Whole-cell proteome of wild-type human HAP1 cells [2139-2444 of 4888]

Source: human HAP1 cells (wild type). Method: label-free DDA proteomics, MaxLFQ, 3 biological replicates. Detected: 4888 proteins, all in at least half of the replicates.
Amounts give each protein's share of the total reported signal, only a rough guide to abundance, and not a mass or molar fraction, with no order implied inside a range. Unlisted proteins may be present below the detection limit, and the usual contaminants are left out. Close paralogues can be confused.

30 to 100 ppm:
- Alanyl-tRNA editing protein Aarsd1 (AARSD1)
- ATP-binding cassette sub-family F member 1 (ABCF1)
- Abl interactor 1 (ABI1)
- BRISC complex subunit Abraxas 2 (ABRAXAS2)
- Long-chain-fatty-acid--CoA ligase 1 (ACSL1)
- 2-aminoethanethiol dioxygenase (ADO)
- Adenylate kinase 4, mitochondrial (AK4)
- A-kinase anchor protein 8 (AKAP8)
- A-kinase anchor protein 8-like (AKAP8L)
- Aldehyde dehydrogenase family 16 member A1 (ALDH16A1)
- Delta-1-pyrroline-5-carboxylate dehydrogenase, mitochondrial (ALDH4A1)
- Anaphase-promoting complex subunit 2 (ANAPC2)
- ADP-ribosylation factor 6 (ARF6)
- ADP-ribosylation factor GTPase-activating protein 2 (ARFGAP2)
- Sarcoplasmic/endoplasmic reticulum calcium ATPase 2 (ATP2A2)
- Plasma membrane calcium-transporting ATPase 1 (ATP2B1)
- V-type proton ATPase subunit C 1 (ATP6V1C1)
- Transcriptional regulator ATRX (ATRX)
- Aurora kinase B (AURKB)
- BRISC and BRCA1-A complex member 1 (BABAM1)
- B-cell CLL/lymphoma 7 protein family member A (BCL7A)
- Myc box-dependent-interacting protein 1 (BIN1)
- Ribosome biogenesis protein BMS1 homolog (BMS1)
- Protein BUD31 homolog (BUD31)
- Uncharacterized protein C1orf122 (C1orf122)
- UPF0488 protein C8orf33 (C8orf33)
- Carbonic anhydrase 2 (CA2)
- Coiled-coil domain-containing protein 50 (CCDC50)
- G1/S-specific cyclin-D2 (CCND2)
- CD276 antigen (CD276)
- Cell division cycle protein 16 homolog (CDC16)
- Cell division cycle protein 23 homolog (CDC23)
- Cell division control protein 45 homolog (CDC45)
- Cyclin-dependent kinase 2 (CDK2)
- Cyclin-dependent kinase 6 (CDK6)
- CDKN2A-interacting protein (CDKN2AIP)
- Coiled-coil-helix-coiled-coil-helix domain-containing protein 10, mitochondrial (CHCHD10)
- Mitochondrial intermembrane space import and assembly protein 40 (CHCHD4)
- MICOS complex subunit MIC25 (CHCHD6)
- Probable cytosolic iron-sulfur protein assembly protein CIAO1 (CIAO1)
- Cyclin-dependent kinases regulatory subunit 2 (CKS2)
- Mitochondrial disaggregase (CLPB)
- CCR4-NOT transcription complex subunit 11 (CNOT11)
- CCR4-NOT transcription complex subunit 7 (CNOT7)
- Protein canopy homolog 3 (CNPY3)
- COP9 signalosome complex subunit 7a (COPS7A)
- Protein disulfide isomerase CRELD2 (CRELD2)
- Ketimine reductase mu-crystallin (CRYM)
- Cysteine and glycine-rich protein 1 (CSRP1)
- CTTNBP2 N-terminal-like protein (CTTNBP2NL)
- Cullin-5 (CUL5)
- Cytochrome b5 type B (CYB5B)
- NADH-cytochrome b5 reductase 3 (CYB5R3)
- Dolichyl-diphosphooligosaccharide--protein glycosyltransferase subunit DAD1 (DAD1)
- Lariat debranching enzyme (DBR1)
- DDB1- and CUL4-associated factor 13 (DCAF13)
- Serine/threonine-protein kinase DCLK1 (DCLK1)
- Deoxycytidylate deaminase (DCTD)
- DCN1-like protein 1 (DCUN1D1)
- DCN1-like protein 5 (DCUN1D5)
- Putative hydrolase DDAH2 (DDAH2)
- Dolichyl-diphosphooligosaccharide--protein glycosyltransferase 48 kDa subunit (DDOST)
- Probable ATP-dependent RNA helicase DDX10 (DDX10)
- Probable ATP-dependent RNA helicase DDX20 (DDX20)
- Probable ATP-dependent RNA helicase DDX41 (DDX41)
- ATP-dependent RNA helicase DDX50 (DDX50)
- ATP-dependent RNA helicase DDX54 (DDX54)
- Protein diaphanous homolog 1 (DIAPH1)
- Dimethyladenosine transferase (DIMT1)
- DnaJ homolog subfamily C member 13 (DNAJC13)
- Aspartyl aminopeptidase (DNPEP)
- Diphthine methyl ester synthase (DPH5)
- Dr1-associated corepressor (DRAP1)
- Dynein light chain Tctex-type 3 (DYNLT3)
- 3-beta-hydroxysteroid-Delta(8),Delta(7)-isomerase (EBP)
- EH domain-containing protein 1 (EHD1)
- Histone-lysine N-methyltransferase EHMT1 (EHMT1)
- Histone-lysine N-methyltransferase EHMT2 (EHMT2)
- eIF-2-alpha kinase GCN2 (EIF2AK4)
- Translation initiation factor eIF2B subunit delta (EIF2B4)
- Eukaryotic translation initiation factor 4E-binding protein 2 (EIF4EBP2)
- ER membrane protein complex subunit 2 (EMC2)
- Epidermal growth factor receptor substrate 15 (EPS15)
- ELKS/Rab6-interacting/CAST family member 1 (ERC1)
- Exosome complex component RRP4 (EXOSC2)
- Oxaloacetate tautomerase FAHD2A, mitochondrial (FAHD2A)
- Fermitin family homolog 1 (FERMT1)
- Formin-binding protein 4 (FNBP4)
- Folylpolyglutamate synthase, mitochondrial (FPGS)
- Frataxin, mitochondrial (FXN)
- GA-binding protein alpha chain (GABPA)
- Elongation factor G, mitochondrial (GFM1)
- Glycolipid transfer protein (GLTP)
- Cytokine-like nuclear factor N-PAC (GLYR1)
- GDP-mannose 4,6 dehydratase (GMDS)
- Guanine nucleotide-binding protein G(i) subunit alpha-3 (GNAI3)
- Golgi-associated PDZ and coiled-coil motif-containing protein (GOPC)
- GPALPP motifs-containing protein 1 (GPALPP1)
- G-protein coupled receptor-associated sorting protein 2 (GPRASP2)
- Glutathione peroxidase 1 (GPX1)
- Glycogen synthase kinase-3 beta (GSK3B)
- Glutathione S-transferase Mu 3 (GSTM3)
- General transcription factor IIF subunit 2 (GTF2F2)
- HAUS augmin-like complex subunit 6 (HAUS6)
- Adenosine 5'-monophosphoramidase HINT2 (HINT2)
- HLA class I histocompatibility antigen, B alpha chain (HLA-B)
- Signal peptide peptidase (HM13)
- High mobility group protein 20A (HMG20A)
- Heterochromatin protein 1-binding protein 3 (HP1BP3)
- Hippocalcin-like protein 1 (HPCAL1)
- HCLS1-binding protein 3 (HS1BP3)
- Phosphatidylinositol 3,4,5-trisphosphate 5-phosphatase 2 (INPPL1)
- Iron-responsive element-binding protein 2 (IREB2)
- Immunity-related GTPase family Q protein (IRGQ)
- Iron-sulfur cluster assembly enzyme ISCU (ISCU)
- Inositol-3-phosphate synthase 1 (ISYNA1)
- Integrin beta-1 (ITGB1)
- Kinectin (KTN1)
- Endoribonuclease LACTB2 (LACTB2)
- Ragulator complex protein LAMTOR3 (LAMTOR3)
- Ragulator complex protein LAMTOR4 (LAMTOR4)
- La-related protein 4B (LARP4B)
- Leucine--tRNA ligase, mitochondrial (LARS2)
- Delta(14)-sterol reductase LBR (LBR)
- RNA polymerase-associated protein LEO1 (LEO1)
- LIM and senescent cell antigen-like-containing domain protein 1 (LIMS1)
- Protein lin-7 homolog A (LIN7A)
- Lethal(2) giant larvae protein homolog 1 (LLGL1)
- Large subunit GTPase 1 homolog (LSG1)
- ADP-ribose glycohydrolase MACROD1 (MACROD1)
- Protein MAK16 homolog (MAK16)
- Microtubule-associated protein 2 (MAP2)
- Mitogen-activated protein kinase kinase kinase kinase 4 (MAP4K4)
- MAP7 domain-containing protein 3 (MAP7D3)
- Mitogen-activated protein kinase 12 (MAPK12)
- Mediator of RNA polymerase II transcription subunit 27 (MED27)
- Methionine aminopeptidase 2 (METAP2)
- RNA N(6)-adenosine-methyltransferase METTL16 (METTL16)
- N(6)-adenosine-methyltransferase catalytic subunit METTL3 (METTL3)
- Methylated-DNA--protein-cysteine methyltransferase (MGMT)
- DNA mismatch repair protein Mlh1 (MLH1)
- Multiple myeloma tumor-associated protein 2 (MMTAG2)
- Molybdopterin synthase catalytic subunit (MOCS2)
- Large ribosomal subunit protein uL13m (MRPL13)
- Small ribosomal subunit protein uS2m (MRPS2)
- Small ribosomal subunit protein mS22 (MRPS22)
- Small ribosomal subunit protein mS23 (MRPS23)
- Small ribosomal subunit protein mS25 (MRPS25)
- Small ribosomal subunit protein mS26 (MRPS26)
- Small ribosomal subunit protein uS5m (MRPS5)
- Protein LYRIC (MTDH)
- Metaxin-1 (MTX1)
- N-alpha-acetyltransferase 20 (NAA20)
- Alpha-N-acetylgalactosaminidase (NAGA)
- Gamma-soluble NSF attachment protein (NAPG)
- Nuclear receptor coactivator 5 (NCOA5)
- Nuclear receptor corepressor 1 (NCOR1)
- NADH dehydrogenase [ubiquinone] 1 alpha subcomplex subunit 10, mitochondrial (NDUFA10)
- NADH dehydrogenase [ubiquinone] 1 alpha subcomplex subunit 6 (NDUFA6)
- NADH dehydrogenase [ubiquinone] flavoprotein 1, mitochondrial (NDUFV1)
- Negative elongation factor B (NELFB)
- Cysteine desulfurase (NFS1)
- NIF3-like protein 1 (NIF3L1)
- 60S ribosome subunit biogenesis protein NIP7 homolog (NIP7)
- NF-kappa-B-activating protein (NKAP)
- Nucleoside diphosphate kinase, mitochondrial (NME4)
- RNA-binding protein NOB1 (NOB1)
- Nucleolar complex protein 4 homolog (NOC4L)
- BOS complex subunit NOMO2 (NOMO2)
- Ribosyldihydronicotinamide dehydrogenase [quinone] (NQO2)
- Ribosome biogenesis protein NSA2 homolog (NSA2)
- Histone-lysine N-methyltransferase NSD2 (NSD2)
- Sterol-4-alpha-carboxylate 3-dehydrogenase, decarboxylating (NSDHL)
- 5'(3')-deoxyribonucleotidase, cytosolic type (NT5C)
- 5'-nucleotidase domain-containing protein 2 (NT5DC2)
- Nucleobindin-2 (NUCB2)
- NudC domain-containing protein 3 (NUDCD3)
- Nucleoporin NUP35 (NUP35)
- ADP-ribose glycohydrolase OARD1 (OARD1)
- Prolyl 3-hydroxylase OGFOD1 (OGFOD1)
- Opioid growth factor receptor (OGFR)
- UDP-N-acetylglucosamine--peptide N-acetylglucosaminyltransferase 110 kDa subunit (OGT)
- Origin recognition complex subunit 2 (ORC2)
- tRNA N6-adenosine threonylcarbamoyltransferase (OSGEP)
- Prolyl 3-hydroxylase 1 (P3H1)
- Protein kinase C and casein kinase substrate in neurons protein 3 (PACSIN3)
- RNA polymerase II-associated factor 1 homolog (PAF1)
- Paralemmin-1 (PALM)
- Partitioning defective 3 homolog (PARD3)
- Poly [ADP-ribose] polymerase 2 (PARP2)
- Poly(rC)-binding protein 3 (PCBP3)
- Choline-phosphate cytidylyltransferase A (PCYT1A)
- Myomegalin (PDE4DIP)
- Pyridoxal-dependent decarboxylase domain-containing protein 1 (PDXDC1)
- Peroxisome biogenesis factor 10 (PEX10)
- PHD finger protein 10 (PHF10)
- Phosphorylase b kinase regulatory subunit beta (PHKB)
- Inactive phospholipase C-like protein 2 (PLCL2)
- Procollagen-lysine,2-oxoglutarate 5-dioxygenase 1 (PLOD1)
- Pleiotropic regulator 1 (PLRG1)
- Protein PML (PML)
- Pyridoxine-5'-phosphate oxidase (PNPO)
- DNA polymerase alpha subunit B (POLA2)
- DNA-directed RNA polymerase I subunit RPA34 (POLR1G)
- DNA-directed RNA polymerase II subunit RPB1 (POLR2A)
- DNA-directed RNA polymerase II subunit RPB3 (POLR2C)
- Proteasome maturation protein (POMP)
- Protein phosphatase 1A (PPM1A)
- Protein phosphatase 1E (PPM1E)
- Proline-rich protein PRCC (PRCC)
- Prolyl endopeptidase-like (PREPL)
- Protein PRRC2C (PRRC2C)
- Small ribosomal subunit protein mS39 (PTCD3)
- Prostaglandin reductase 2 (PTGR2)
- Pseudouridylate synthase 1 homolog (PUS1)
- Periodic tryptophan protein 1 homolog (PWP1)
- Transcriptional regulator QRICH1 (QRICH1)
- Queuine tRNA-ribosyltransferase accessory subunit 2 (QTRT2)
- Ras-related protein Rab-11A (RAB11A)
- Rab GTPase-activating protein 1 (RABGAP1)
- Rac GTPase-activating protein 1 (RACGAP1)
- RNA binding protein fox-1 homolog 2 (RBFOX2)
- Pre-mRNA-splicing factor RBM22 (RBM22)
- RNA-binding protein 26 (RBM26)
- 2-iminobutanoate/2-iminopropanoate deaminase (RIDA)
- Ribonuclease H2 subunit A (RNASEH2A)
- E3 ubiquitin-protein ligase RNF213 (RNF213)
- Ribose-5-phosphate isomerase (RPIA)
- Dolichyl-diphosphooligosaccharide--protein glycosyltransferase subunit 2 (RPN2)
- Ribonuclease P protein subunit p30 (RPP30)
- Pseudouridylate synthase RPUSD2 (RPUSD2)
- Arginine/serine-rich coiled-coil protein 2 (RSRC2)
- RWD domain-containing protein 4 (RWDD4)
- Protein S100-A6 (S100A6)
- SAP30-binding protein (SAP30BP)
- Splicing factor, arginine/serine-rich 19 (SCAF1)
- SR-related and CTD-associated factor 8 (SCAF8)
- Protein transport protein Sec23B (SEC23B)
- Leukocyte elastase inhibitor (SERPINB1)
- Sideroflexin-1 (SFXN1)
- Endophilin-B1 (SH3GLB1)
- Sedoheptulokinase (SHPK)
- Paired amphipathic helix protein Sin3a (SIN3A)
- Histone RNA hairpin-binding protein (SLBP)
- Mitochondrial 2-oxoglutarate/malate carrier protein (SLC25A11)
- Kanadaptin (SLC4A1AP)
- Sodium/hydrogen exchanger 6 (SLC9A6)
- STE20-like serine/threonine-protein kinase (SLK)
- Protein-lysine N-trimethyltransferase SMYD5 (SMYD5)
- Synaptosomal-associated protein 23 (SNAP23)
- Superoxide dismutase [Mn], mitochondrial (SOD2)
- Spectrin beta chain, non-erythrocytic 2 (SPTBN2)
- Signal recognition particle subunit SRP54 (SRP54)
- STAM-binding protein (STAMBP)
- STE20/SPS1-related proline-alanine-rich protein kinase (STK39)
- Serine/threonine-protein kinase 4 (STK4)
- Spermatid perinuclear RNA-binding protein (STRBP)
- Striatin-3 (STRN3)
- Striatin-4 (STRN4)
- SURP and G-patch domain-containing protein 2 (SUGP2)
- Synaptogyrin-2 (SYNGR2)
- Serine/threonine-protein kinase TAO3 (TAOK3)
- TBC1 domain family member 31 (TBC1D31)
- TBC1 domain family member 5 (TBC1D5)
- Telomere length regulation protein TEL2 homolog (TELO2)
- Alpha-globin transcription factor CP2 (TFCP2)
- THO complex subunit 1 (THOC1)
- tRNA (guanine(6)-N(2))-methyltransferase THUMP3 (THUMPD3)
- Thymocyte nuclear protein 1 (THYN1)
- 182 kDa tankyrase-1-binding protein (TNKS1BP1)
- Mitochondrial import receptor subunit TOM5 homolog (TOMM5)
- DNA topoisomerase 2-alpha (TOP2A)
- Tripeptidyl-peptidase 1 (TPP1)
- E3 ubiquitin-protein ligase TRIM33 (TRIM33)
- tRNA methyltransferase 10 homolog C (TRMT10C)
- tRNA (adenine(58)-N(1))-methyltransferase non-catalytic subunit TRM6 (TRMT6)
- Tumor susceptibility gene 101 protein (TSG101)
- Pre-rRNA-processing protein TSR2 homolog (TSR2)
- U5 small nuclear ribonucleoprotein TSSC4 (TSSC4)
- Thiosulfate sulfurtransferase (TST)
- Tubulin alpha-3E chain (TUBA3E)
- Gamma-tubulin complex component 6 (TUBGCP6)
- UDP-N-acetylhexosamine pyrophosphorylase (UAP1)
- Ubiquitin-associated protein 2 (UBAP2)
- Ubiquitin-conjugating enzyme E2 D2 (UBE2D2)
- Ubiquitin-conjugating enzyme E2 G1 (UBE2G1)
- Ubiquitin-like protein 4A (UBL4A)
- Ubiquitin-fold modifier-conjugating enzyme 1 (UFC1)
- Ubiquitin recognition factor in ER-associated degradation protein 1 (UFD1)
- Cytochrome b-c1 complex subunit Rieske, mitochondrial (UQCRFS1)
- Ubiquitin carboxyl-terminal hydrolase 15 (USP15)
- Ubiquitin carboxyl-terminal hydrolase 28 (USP28)
- Ubiquitin carboxyl-terminal hydrolase 39 (USP39)
- Ubiquitin carboxyl-terminal hydrolase 48 (USP48)
- U3 small nucleolar RNA-associated protein 18 homolog (UTP18)
- Vacuolar protein sorting-associated protein 26B (VPS26B)
- Vacuolar protein sorting-associated protein 4A (VPS4A)
- Actin-binding protein WASF1 (WASF1)
- WASH complex subunit 2A (WASHC2A)
- WD repeat and FYVE domain-containing protein 1 (WDFY1)
- WD repeat-containing protein 3 (WDR3)
- WD repeat-containing protein 36 (WDR36)
- Serine/threonine-protein kinase WNK1 (WNK1)
- ATPase WRNIP1 (WRNIP1)
- Zinc finger CCCH-type antiviral protein 1 (ZC3HAV1)
- Zinc finger C3HC-type protein 1 (ZC3HC1)